**Angpt2 – Angiopoietin-2, Mus musculus**

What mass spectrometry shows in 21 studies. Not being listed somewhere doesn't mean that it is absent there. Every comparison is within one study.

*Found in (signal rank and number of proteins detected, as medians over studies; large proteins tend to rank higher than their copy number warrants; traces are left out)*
  blood plasma; #620 of 2400 (1 study)
  urine; #560 of 1200 (2 studies, 260 to 870)
  ascites; #760 of 1500 (2 studies, 690 to 830)
  lung; #3400 of 6400 (8 studies, middle half 3200 to 3800)
  liver sinusoidal endothelial cells; #3900 of 6500 (1 study)
  kidney glomerulus; #5100 of 8800 (1 study)
  thoracic aorta; #5500 of 7900 (1 study)

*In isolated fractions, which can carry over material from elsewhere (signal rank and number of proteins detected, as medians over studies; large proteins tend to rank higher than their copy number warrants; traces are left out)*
  cancer-associated fibroblasts, culture medium; #620 of 3400 (1 study)
  brain endothelial cells, extracellular vesicles; #1100 of 4900 (1 study)

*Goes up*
  ERK inhibitor (24 h) vs DMSO — primary myoblasts isolated from mouse gastrocnemius muscle and expanded in culture — quantified only in ERK inhibitor (n=3)

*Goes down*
  bleomycin-induced fibrosis at day 28 vs healthy day 0 — lung tissue of mice — 2× (n=4)
  Ndufs4 knockout vs non-targeting control — allograft tumors of mouse melanoma cells grown in C57BL/6 mice — 1.4× (n=4)

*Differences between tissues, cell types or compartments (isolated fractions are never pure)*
  lung vs liver, ZT7 — Mus musculus nuclear extract — quantified only in Lung ZT7 (n=3)
  lung vs liver, ZT10 — Mus musculus nuclear extract — quantified only in Lung ZT10 (n=3)